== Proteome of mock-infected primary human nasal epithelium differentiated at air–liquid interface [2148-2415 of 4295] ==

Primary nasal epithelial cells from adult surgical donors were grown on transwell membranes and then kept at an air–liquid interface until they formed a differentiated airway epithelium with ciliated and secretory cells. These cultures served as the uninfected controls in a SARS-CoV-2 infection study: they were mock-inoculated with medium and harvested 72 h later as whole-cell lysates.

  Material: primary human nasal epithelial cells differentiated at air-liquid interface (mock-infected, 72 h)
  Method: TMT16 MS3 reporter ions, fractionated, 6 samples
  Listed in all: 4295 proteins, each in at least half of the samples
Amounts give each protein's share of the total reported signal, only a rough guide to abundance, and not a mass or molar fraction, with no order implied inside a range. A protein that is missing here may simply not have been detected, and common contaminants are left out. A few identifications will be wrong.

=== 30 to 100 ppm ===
{"Gene": "ABCF3", "Protein name": "ATP-binding cassette sub-family F member 3"}
{"Gene": "ACOX1", "Protein name": "Peroxisomal acyl-coenzyme A oxidase 1"}
{"Gene": "ACYP1", "Protein name": "Acylphosphatase-1"}
{"Gene": "ADPRS", "Protein name": "ADP-ribosylhydrolase ARH3"}
{"Gene": "ADSL", "Protein name": "Adenylosuccinate lyase"}
{"Gene": "AIP", "Protein name": "AH receptor-interacting protein"}
{"Gene": "ALAD", "Protein name": "Delta-aminolevulinic acid dehydratase"}
{"Gene": "ANKS1A", "Protein name": "Ankyrin repeat and SAM domain-containing protein 1A"}
{"Gene": "ANKZF1", "Protein name": "tRNA endonuclease ANKZF1"}
{"Gene": "AP1M2", "Protein name": "AP-1 complex subunit mu-2"}
{"Gene": "ARHGEF37", "Protein name": "Rho guanine nucleotide exchange factor 37"}
{"Gene": "ARIH1", "Protein name": "E3 ubiquitin-protein ligase ARIH1"}
{"Gene": "ASRGL1", "Protein name": "Isoaspartyl peptidase/L-asparaginase"}
{"Gene": "ATAD1", "Protein name": "Outer mitochondrial transmembrane helix translocase"}
{"Gene": "BPHL", "Protein name": "Serine hydrolase BPHL"}
{"Gene": "C1QBP", "Protein name": "Complement component 1 Q subcomponent-binding protein, mitochondrial"}
{"Gene": "CASP4", "Protein name": "Caspase-4"}
{"Gene": "CCDC65", "Protein name": "Dynein regulatory complex subunit 2"}
{"Gene": "CD46", "Protein name": "Membrane cofactor protein"}
{"Gene": "CELF1", "Protein name": "CUGBP Elav-like family member 1"}
{"Gene": "CFAP91", "Protein name": "Cilia- and flagella-associated protein 91"}
{"Gene": "CFAP99", "Protein name": "Cilia- and flagella-associated protein 99"}
{"Gene": "CHERP", "Protein name": "Calcium homeostasis endoplasmic reticulum protein"}
{"Gene": "CIMIP2C", "Protein name": "Ciliary microtubule inner protein 2C"}
{"Gene": "COX7A2", "Protein name": "Cytochrome c oxidase subunit 7A2, mitochondrial"}
{"Gene": "CPSF1", "Protein name": "Cleavage and polyadenylation specificity factor subunit 1"}
{"Gene": "CUL2", "Protein name": "Cullin-2"}
{"Gene": "DDX18", "Protein name": "ATP-dependent RNA helicase DDX18"}
{"Gene": "DEK", "Protein name": "Protein DEK"}
{"Gene": "DNAAF10", "Protein name": "Dynein axonemal assembly factor 10"}
{"Gene": "DPM1", "Protein name": "Dolichol-phosphate mannosyltransferase subunit 1"}
{"Gene": "DRG1", "Protein name": "Developmentally-regulated GTP-binding protein 1"}
{"Gene": "DUT", "Protein name": "Deoxyuridine 5'-triphosphate nucleotidohydrolase, mitochondrial"}
{"Gene": "DYNC2LI1", "Protein name": "Cytoplasmic dynein 2 light intermediate chain 1"}
{"Gene": "DZIP1L", "Protein name": "Cilium assembly protein DZIP1L"}
{"Gene": "EIF2B3", "Protein name": "Translation initiation factor eIF2B subunit gamma"}
{"Gene": "EIF2B4", "Protein name": "Translation initiation factor eIF2B subunit delta"}
{"Gene": "EXOC8", "Protein name": "Exocyst complex component 8"}
{"Gene": "FAM114A1", "Protein name": "Protein NOXP20"}
{"Gene": "FDFT1", "Protein name": "Squalene synthase"}
{"Gene": "FN3KRP", "Protein name": "Ketosamine-3-kinase"}
{"Gene": "FUT6/FUT3/FUT5", "Protein name": "4-galactosyl-N-acetylglucosaminide 3-alpha-L-fucosyltransferase FUT6"}
{"Gene": "GALNT7", "Protein name": "N-acetylgalactosaminyltransferase 7"}
{"Gene": "GIGYF2", "Protein name": "GRB10-interacting GYF protein 2"}
{"Gene": "GNPDA1", "Protein name": "Glucosamine-6-phosphate deaminase 1"}
{"Gene": "GNS", "Protein name": "N-acetylglucosamine-6-sulfatase"}
{"Gene": "GOPC", "Protein name": "Golgi-associated PDZ and coiled-coil motif-containing protein"}
{"Gene": "GPN1", "Protein name": "GPN-loop GTPase 1"}
{"Gene": "H6PD", "Protein name": "GDH/6PGL endoplasmic bifunctional protein"}
{"Gene": "HDAC7", "Protein name": "Histone deacetylase 7"}
{"Gene": "HLA-B", "Protein name": "HLA class I histocompatibility antigen, B alpha chain"}
{"Gene": "HOOK1", "Protein name": "Protein Hook homolog 1"}
{"Gene": "IDUA", "Protein name": "Alpha-L-iduronidase"}
{"Gene": "IFT52", "Protein name": "Intraflagellar transport protein 52 homolog"}
{"Gene": "IGFBP2", "Protein name": "Insulin-like growth factor-binding protein 2"}
{"Gene": "ILKAP", "Protein name": "Integrin-linked kinase-associated serine/threonine phosphatase 2C"}
{"Gene": "KCTD12", "Protein name": "BTB/POZ domain-containing protein KCTD12"}
{"Gene": "KIF13B", "Protein name": "Kinesin-like protein KIF13B"}
{"Gene": "KLC4", "Protein name": "Kinesin light chain 4"}
{"Gene": "LRRC71", "Protein name": "Leucine-rich repeat-containing protein 71"}
{"Gene": "LSM2", "Protein name": "U6 snRNA-associated Sm-like protein LSm2"}
{"Gene": "LSM4", "Protein name": "U6 snRNA-associated Sm-like protein LSm4"}
{"Gene": "MAPK15", "Protein name": "Mitogen-activated protein kinase 15"}
{"Gene": "MCTS1", "Protein name": "Malignant T-cell-amplified sequence 1"}
{"Gene": "MT2A/MT1G", "Protein name": "Metallothionein-2"}
{"Gene": "MTCH1", "Protein name": "Mitochondrial carrier homolog 1"}
{"Gene": "MYO5B", "Protein name": "Unconventional myosin-Vb"}
{"Gene": "MYO5C", "Protein name": "Unconventional myosin-Vc"}
{"Gene": "NAA50", "Protein name": "N-alpha-acetyltransferase 50"}
{"Gene": "NAT10", "Protein name": "RNA cytidine acetyltransferase"}
{"Gene": "NAXD", "Protein name": "ATP-dependent (S)-NAD(P)H-hydrate dehydratase"}
{"Gene": "NDUFA7", "Protein name": "NADH dehydrogenase [ubiquinone] 1 alpha subcomplex subunit 7"}
{"Gene": "NDUFB9", "Protein name": "NADH dehydrogenase [ubiquinone] 1 beta subcomplex subunit 9"}
{"Gene": "NRDC", "Protein name": "Nardilysin"}
{"Gene": "NUDT2", "Protein name": "Bis(5'-nucleosyl)-tetraphosphatase [asymmetrical]"}
{"Gene": "NUP153", "Protein name": "Nuclear pore complex protein Nup153"}
{"Gene": "NUP50", "Protein name": "Nuclear pore complex protein Nup50"}
{"Gene": "PAK4", "Protein name": "Serine/threonine-protein kinase PAK 4"}
{"Gene": "PELP1", "Protein name": "Proline-, glutamic acid- and leucine-rich protein 1"}
{"Gene": "PFDN2", "Protein name": "Prefoldin subunit 2"}
{"Gene": "PIGT", "Protein name": "GPI-anchor transamidase component PIGT"}
{"Gene": "PIN4", "Protein name": "Peptidyl-prolyl cis-trans isomerase NIMA-interacting 4"}
{"Gene": "PLAA", "Protein name": "Phospholipase A-2-activating protein"}
{"Gene": "POC1B", "Protein name": "POC1 centriolar protein homolog B"}
{"Gene": "POLR1B", "Protein name": "DNA-directed RNA polymerase I subunit RPA2"}
{"Gene": "PPIL3", "Protein name": "Peptidyl-prolyl cis-trans isomerase-like 3"}
{"Gene": "PPP1R7", "Protein name": "Protein phosphatase 1 regulatory subunit 7"}
{"Gene": "PPP2CB", "Protein name": "Serine/threonine-protein phosphatase 2A catalytic subunit beta isoform"}
{"Gene": "PPP4R1", "Protein name": "Serine/threonine-protein phosphatase 4 regulatory subunit 1"}
{"Gene": "PPP4R3A", "Protein name": "Serine/threonine-protein phosphatase 4 regulatory subunit 3A"}
{"Gene": "PRKAG1", "Protein name": "5'-AMP-activated protein kinase subunit gamma-1"}
{"Gene": "PRXL2B", "Protein name": "Prostamide/prostaglandin F synthase"}
{"Gene": "PTK2", "Protein name": "Focal adhesion kinase 1"}
{"Gene": "PTPN1", "Protein name": "Tyrosine-protein phosphatase non-receptor type 1"}
{"Gene": "QDPR", "Protein name": "Dihydropteridine reductase"}
{"Gene": "RAB3GAP2", "Protein name": "Rab3 GTPase-activating protein non-catalytic subunit"}
{"Gene": "RAB4A", "Protein name": "Ras-related protein Rab-4A"}
{"Gene": "RAB4B", "Protein name": "Ras-related protein Rab-4B"}
{"Gene": "RABGGTA", "Protein name": "Geranylgeranyl transferase type-2 subunit alpha"}
{"Gene": "RALGAPB", "Protein name": "Ral GTPase-activating protein subunit beta"}
{"Gene": "RANGAP1", "Protein name": "Ran GTPase-activating protein 1"}
{"Gene": "RBM17", "Protein name": "Splicing factor 45"}
{"Gene": "RDH14", "Protein name": "Retinol dehydrogenase 14"}
{"Gene": "RER1", "Protein name": "Protein RER1"}
{"Gene": "RIDA", "Protein name": "2-iminobutanoate/2-iminopropanoate deaminase"}
{"Gene": "SCRIB", "Protein name": "Protein scribble homolog"}
{"Gene": "SDC1", "Protein name": "Syndecan-1"}
{"Gene": "SDC4", "Protein name": "Syndecan-4"}
{"Gene": "SEC62", "Protein name": "Translocation protein SEC62"}
{"Gene": "SF3A3", "Protein name": "Splicing factor 3A subunit 3"}
{"Gene": "SLC12A7", "Protein name": "Solute carrier family 12 member 7"}
{"Gene": "SLC1A5", "Protein name": "Neutral amino acid transporter B(0)"}
{"Gene": "SLC25A22/SLC25A18", "Protein name": "Mitochondrial glutamate carrier 1"}
{"Gene": "SLC26A2", "Protein name": "Sulfate transporter"}
{"Gene": "SPA17", "Protein name": "Sperm surface protein Sp17"}
{"Gene": "SPAG17", "Protein name": "Sperm-associated antigen 17"}
{"Gene": "SPART", "Protein name": "Spartin"}
{"Gene": "SRP54", "Protein name": "Signal recognition particle subunit SRP54"}
{"Gene": "SRRM1", "Protein name": "Serine/arginine repetitive matrix protein 1"}
{"Gene": "ST6GAL1", "Protein name": "Beta-galactoside alpha-2,6-sialyltransferase 1"}
{"Gene": "ST6GALNAC1", "Protein name": "Alpha-N-acetylgalactosaminide alpha-2,6-sialyltransferase 1"}
{"Gene": "STK33", "Protein name": "Serine/threonine-protein kinase 33"}
{"Gene": "STX4", "Protein name": "Syntaxin-4"}
{"Gene": "SUN1", "Protein name": "SUN domain-containing protein 1"}
{"Gene": "SWAP70", "Protein name": "Switch-associated protein 70"}
{"Gene": "TAPBP", "Protein name": "Tapasin"}
{"Gene": "TBL2", "Protein name": "Transducin beta-like protein 2"}
{"Gene": "TNFAIP8", "Protein name": "Tumor necrosis factor alpha-induced protein 8"}
{"Gene": "TOP2B", "Protein name": "DNA topoisomerase 2-beta"}
{"Gene": "TP53I11", "Protein name": "Tumor protein p53-inducible protein 11"}
{"Gene": "TPM1", "Protein name": "Tropomyosin alpha-1 chain"}
{"Gene": "U2SURP", "Protein name": "U2 snRNP-associated SURP motif-containing protein"}
{"Gene": "USP39", "Protein name": "Ubiquitin carboxyl-terminal hydrolase 39"}
{"Gene": "WDFY1", "Protein name": "WD repeat and FYVE domain-containing protein 1"}
{"Gene": "YES1", "Protein name": "Tyrosine-protein kinase Yes"}
{"Gene": "YKT6", "Protein name": "Synaptobrevin homolog YKT6"}

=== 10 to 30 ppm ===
{"Gene": "ACAA1", "Protein name": "3-ketoacyl-CoA thiolase, peroxisomal"}
{"Gene": "ACSS3", "Protein name": "Acyl-CoA synthetase short-chain family member 3, mitochondrial"}
{"Gene": "ANKRD45", "Protein name": "Ankyrin repeat domain-containing protein 45"}
{"Gene": "AP3M1", "Protein name": "AP-3 complex subunit mu-1"}
{"Gene": "ARMC10", "Protein name": "Armadillo repeat-containing protein 10"}
{"Gene": "BBS2", "Protein name": "BBSome complex member BBS2"}
{"Gene": "BCAS2", "Protein name": "Pre-mRNA-splicing factor SPF27"}
{"Gene": "BPGM", "Protein name": "Bisphosphoglycerate mutase"}
{"Gene": "C4B/C4A", "Protein name": "Complement C4-B"}
{"Gene": "CDH3", "Protein name": "Cadherin-3"}
{"Gene": "CEP41", "Protein name": "Centrosomal protein of 41 kDa"}
{"Gene": "CHL1", "Protein name": "Neural cell adhesion molecule L1-like protein"}
{"Gene": "CIMIP2B", "Protein name": "Ciliary microtubule inner protein 2B"}
{"Gene": "COPS8", "Protein name": "COP9 signalosome complex subunit 8"}
{"Gene": "CSRP1", "Protein name": "Cysteine and glycine-rich protein 1"}
{"Gene": "CST3", "Protein name": "Cystatin-C"}
{"Gene": "CTBP2", "Protein name": "C-terminal-binding protein 2"}
{"Gene": "CTNNBL1", "Protein name": "Beta-catenin-like protein 1"}
{"Gene": "CTPS2", "Protein name": "CTP synthase 2"}
{"Gene": "DARS2", "Protein name": "Aspartate--tRNA ligase, mitochondrial"}
{"Gene": "DCTN4", "Protein name": "Dynactin subunit 4"}
{"Gene": "DDX21", "Protein name": "Nucleolar RNA helicase 2"}
{"Gene": "DENND2D", "Protein name": "DENN domain-containing protein 2D"}
{"Gene": "DFFA", "Protein name": "DNA fragmentation factor subunit alpha"}
{"Gene": "DYNC2I1", "Protein name": "Cytoplasmic dynein 2 intermediate chain 1"}
{"Gene": "DZANK1", "Protein name": "Double zinc ribbon and ankyrin repeat-containing protein 1"}
{"Gene": "ECI2", "Protein name": "Enoyl-CoA delta isomerase 2"}
{"Gene": "EMC2", "Protein name": "ER membrane protein complex subunit 2"}
{"Gene": "EOGT", "Protein name": "EGF domain-specific O-linked N-acetylglucosamine transferase"}
{"Gene": "EPB41L4B", "Protein name": "Band 4.1-like protein 4B"}
{"Gene": "EXOC7", "Protein name": "Exocyst complex component 7"}
{"Gene": "FAF1", "Protein name": "FAS-associated factor 1"}
{"Gene": "FDX1", "Protein name": "Adrenodoxin, mitochondrial"}
{"Gene": "GALNS", "Protein name": "N-acetylgalactosamine-6-sulfatase"}
{"Gene": "GNL1", "Protein name": "Guanine nucleotide-binding protein-like 1"}
{"Gene": "GRN", "Protein name": "Progranulin"}
{"Gene": "GTPBP1", "Protein name": "GTP-binding protein 1"}
{"Gene": "HINT3", "Protein name": "Adenosine 5'-monophosphoramidase HINT3"}
{"Gene": "HPGD", "Protein name": "15-hydroxyprostaglandin dehydrogenase [NAD(+)]"}
{"Gene": "IAH1", "Protein name": "Isoamyl acetate-hydrolyzing esterase 1 homolog"}
{"Gene": "IPO4", "Protein name": "Importin-4"}
{"Gene": "ISCU", "Protein name": "Iron-sulfur cluster assembly enzyme ISCU"}
{"Gene": "JPT1", "Protein name": "Jupiter microtubule associated homolog 1"}
{"Gene": "KIF3B", "Protein name": "Kinesin-like protein KIF3B"}
{"Gene": "LAD1", "Protein name": "Ladinin-1"}
{"Gene": "LAMP2", "Protein name": "Lysosome-associated membrane glycoprotein 2"}
{"Gene": "LGALS9", "Protein name": "Galectin-9"}
{"Gene": "LMF2", "Protein name": "Lipase maturation factor 2"}
{"Gene": "LRATD2", "Protein name": "Protein LRATD2"}
{"Gene": "LRPAP1", "Protein name": "Alpha-2-macroglobulin receptor-associated protein"}
{"Gene": "LUC7L3", "Protein name": "Luc7-like protein 3"}
{"Gene": "MAP2K3/MAP2K6", "Protein name": "Dual specificity mitogen-activated protein kinase kinase 3"}
{"Gene": "MINDY4", "Protein name": "Probable ubiquitin carboxyl-terminal hydrolase MINDY-4"}
{"Gene": "MRPL39", "Protein name": "Large ribosomal subunit protein mL39"}
{"Gene": "MRPL44", "Protein name": "Large ribosomal subunit protein mL44"}
{"Gene": "MRPS2", "Protein name": "Small ribosomal subunit protein uS2m"}
{"Gene": "MRPS31", "Protein name": "Small ribosomal subunit protein mS31"}
{"Gene": "MRPS5", "Protein name": "Small ribosomal subunit protein uS5m"}
{"Gene": "MT1E/MT1L/MT1F", "Protein name": "Metallothionein-1E"}
{"Gene": "NAA10", "Protein name": "N-alpha-acetyltransferase 10"}
{"Gene": "NBAS", "Protein name": "NBAS subunit of NRZ tethering complex"}
{"Gene": "NCBP1", "Protein name": "Nuclear cap-binding protein subunit 1"}
{"Gene": "NCOA5", "Protein name": "Nuclear receptor coactivator 5"}
{"Gene": "NDUFA5", "Protein name": "NADH dehydrogenase [ubiquinone] 1 alpha subcomplex subunit 5"}
{"Gene": "NDUFS5", "Protein name": "NADH dehydrogenase [ubiquinone] iron-sulfur protein 5"}
{"Gene": "NFIX", "Protein name": "Nuclear factor 1 X-type"}
{"Gene": "NFKB2", "Protein name": "Nuclear factor NF-kappa-B p100 subunit"}
{"Gene": "NOP10", "Protein name": "H/ACA ribonucleoprotein complex subunit 3"}
{"Gene": "NUP107", "Protein name": "Nuclear pore complex protein Nup107"}
{"Gene": "PABPN1/BCL2L2", "Protein name": "Polyadenylate-binding protein 2"}
{"Gene": "PANK4", "Protein name": "4'-phosphopantetheine phosphatase"}
{"Gene": "PGAM5", "Protein name": "Serine/threonine-protein phosphatase PGAM5, mitochondrial"}
{"Gene": "PHYHD1", "Protein name": "Phytanoyl-CoA dioxygenase domain-containing protein 1"}
{"Gene": "PICALM", "Protein name": "Phosphatidylinositol-binding clathrin assembly protein"}
{"Gene": "PLPP2", "Protein name": "Phospholipid phosphatase 2"}
{"Gene": "POLR2H", "Protein name": "DNA-directed RNA polymerases I, II, and III subunit RPABC3"}
{"Gene": "PON2", "Protein name": "Serum paraoxonase/arylesterase 2"}
{"Gene": "PRPF31", "Protein name": "U4/U6 small nuclear ribonucleoprotein Prp31"}
{"Gene": "PYCR3", "Protein name": "Pyrroline-5-carboxylate reductase 3"}
{"Gene": "RAB21", "Protein name": "Ras-related protein Rab-21"}
{"Gene": "RBM22", "Protein name": "Pre-mRNA-splicing factor RBM22"}
{"Gene": "REEP6", "Protein name": "Receptor expression-enhancing protein 6"}
{"Gene": "RIGI", "Protein name": "Antiviral innate immune response receptor RIG-I"}
{"Gene": "ROCK2", "Protein name": "Rho-associated protein kinase 2"}
{"Gene": "SAMM50", "Protein name": "Sorting and assembly machinery component 50 homolog"}
{"Gene": "SAXO4", "Protein name": "Stabilizer of axonemal microtubules 4"}
{"Gene": "SBDS", "Protein name": "Ribosome maturation protein SBDS"}
{"Gene": "SCLY", "Protein name": "Selenocysteine lyase"}
{"Gene": "SCRN2", "Protein name": "Secernin-2"}
{"Gene": "SEC14L2", "Protein name": "SEC14-like protein 2"}
{"Gene": "SEPTIN10", "Protein name": "Septin-10"}
{"Gene": "SEPTIN8", "Protein name": "Septin-8"}
{"Gene": "SETDB1", "Protein name": "Histone-lysine N-methyltransferase SETDB1"}
{"Gene": "SHTN1", "Protein name": "Shootin-1"}
{"Gene": "SLC27A1", "Protein name": "Long-chain fatty acid transport protein 1"}
{"Gene": "SLC34A2", "Protein name": "Sodium-dependent phosphate transport protein 2B"}
{"Gene": "SLIT2", "Protein name": "Slit homolog 2 protein"}
{"Gene": "SMARCE1", "Protein name": "SWI/SNF-related matrix-associated actin-dependent regulator of chromatin subfamily E member 1"}
{"Gene": "SNRPE", "Protein name": "Small nuclear ribonucleoprotein E"}
{"Gene": "SPCS3", "Protein name": "Signal peptidase complex subunit 3"}
{"Gene": "STIM2", "Protein name": "Stromal interaction molecule 2"}
{"Gene": "STK39", "Protein name": "STE20/SPS1-related proline-alanine-rich protein kinase"}
{"Gene": "STRBP", "Protein name": "Spermatid perinuclear RNA-binding protein"}
{"Gene": "SULT1A4/SULT1A3", "Protein name": "Sulfotransferase 1A4"}
{"Gene": "SULT1E1", "Protein name": "Sulfotransferase 1E1"}
{"Gene": "SURF4", "Protein name": "Surfeit locus protein 4"}
{"Gene": "TARS2", "Protein name": "Threonine--tRNA ligase, mitochondrial"}
{"Gene": "TAX1BP3", "Protein name": "Tax1-binding protein 3"}
{"Gene": "TMA7", "Protein name": "Translation machinery-associated protein 7"}
{"Gene": "TMED5", "Protein name": "Transmembrane emp24 domain-containing protein 5"}
{"Gene": "TOLLIP", "Protein name": "Toll-interacting protein"}
{"Gene": "TRIM56", "Protein name": "E3 ubiquitin-protein ligase TRIM56"}
{"Gene": "TRNT1", "Protein name": "CCA tRNA nucleotidyltransferase 1, mitochondrial"}
{"Gene": "TSPAN19", "Protein name": "Tetraspanin-19"}
{"Gene": "TTC8", "Protein name": "Tetratricopeptide repeat protein 8"}
{"Gene": "TTC9", "Protein name": "Tetratricopeptide repeat protein 9A"}
{"Gene": "TUBA1C", "Protein name": "Tubulin alpha-1C chain"}
{"Gene": "TUBB8", "Protein name": "Tubulin beta-8 chain"}
{"Gene": "TXNDC12", "Protein name": "Thioredoxin domain-containing protein 12"}
{"Gene": "TXNIP", "Protein name": "Thioredoxin-interacting protein"}
{"Gene": "UBE4A", "Protein name": "Ubiquitin conjugation factor E4 A"}
{"Gene": "UBXN11", "Protein name": "UBX domain-containing protein 11"}
{"Gene": "UPK1B", "Protein name": "Uroplakin-1b"}
{"Gene": "USP10", "Protein name": "Ubiquitin carboxyl-terminal hydrolase 10"}
{"Gene": "VPS11", "Protein name": "Vacuolar protein sorting-associated protein 11 homolog"}
{"Gene": "WASL", "Protein name": "Actin nucleation-promoting factor WASL"}
{"Gene": "WBP11", "Protein name": "WW domain-binding protein 11"}
{"Gene": "WDR18", "Protein name": "WD repeat-containing protein 18"}
{"Gene": "WNK1", "Protein name": "Serine/threonine-protein kinase WNK1"}
{"Gene": "YAP1", "Protein name": "Transcriptional coactivator YAP1"}
{"Gene": "YLPM1", "Protein name": "YLP motif-containing protein 1"}
{"Gene": "ZC3HAV1L", "Protein name": "Zinc finger CCCH-type antiviral protein 1-like"}